## HINT1 – Adenylylsulfatase HINT1 in Arabidopsis thaliana

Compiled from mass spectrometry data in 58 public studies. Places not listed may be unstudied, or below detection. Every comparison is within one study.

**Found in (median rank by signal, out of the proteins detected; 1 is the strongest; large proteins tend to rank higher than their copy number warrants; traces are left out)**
- cultured cells  rank 240 of 3500 (3 studies, 210 to 260)
- cell suspension culture  rank 510 of 4800 (1 study)
- seed  rank 1000 of 7800 (1 study)
- whole plant  rank 870 of 4600 (5 studies, 300 to 1100)
- root  rank 950 of 4800 (7 studies, 230 to 2100)
- leaf  rank 890 of 2600 (13 studies, middle half 690 to 1200)
- seedling  rank 1200 of 4200 (18 studies, middle half 810 to 1400)
- shoot  rank 1500 of 5200 (4 studies, 1300 to 3100)
- mature pollen  rank 1400 of 3700 (1 study)
- rosette  rank 1300 of 3100 (4 studies, 700 to 1700)
- leaf epidermis (Arabidopsis thaliana with Fusarium graminearum)  rank 1400 of 3600 (1 study)
- dry seed  rank 1300 of 2800 (1 study)
- seedling (Arabidopsis thaliana with Actinacidiphila cocklensis)  rank 1300 of 2400 (1 study)
- seedling (Arabidopsis thaliana with Actinacidiphila bryophytorum)  rank 1400 of 2400 (1 study)
- leaf epidermis  rank 2400 of 3700 (1 study)

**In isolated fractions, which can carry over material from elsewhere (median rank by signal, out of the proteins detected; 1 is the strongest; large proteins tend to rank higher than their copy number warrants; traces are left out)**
- cell suspension culture, soluble fraction  rank 98 of 6000 (1 study)
- hypocotyl, cytosol  rank 700 of 2900 (1 study)

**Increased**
- 8 h high light vs normal light, in deg1 mutant — leaves of 5-week-old Arabidopsis thaliana Col-0 plants — 1.5x (n=4)
- 72 h vs 48 h after imbibition — seeds of Arabidopsis thaliana Col-0 — 1.6x (n=3)
- 150 mM NaCl for 2 days vs untreated, in Col-0 — seedlings of Arabidopsis thaliana Col-0 — 3.1x (n=3)
- nitrogen starvation vs control with nitrogen, in atg5 knockout — Arabidopsis thaliana plants — 1.5x (n=4)
- nitrogen starvation vs control with nitrogen, in atg7 knockout — Arabidopsis thaliana plants — 1.6x (n=4)
- nitrogen starvation vs control with nitrogen, in atg8 nine-gene mutant — Arabidopsis thaliana plants — 1.5x (n=4)

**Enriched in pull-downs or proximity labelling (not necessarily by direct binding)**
- SWP73A-YFP pull-down vs YFP-only control — anti-GFP pull-downs from three-week-old Arabidopsis thaliana plants — 5.8x (n=6)
- SWP73B-YFP pull-down vs YFP-only control — anti-GFP pull-downs from three-week-old Arabidopsis thaliana plants — 3.1x (n=6)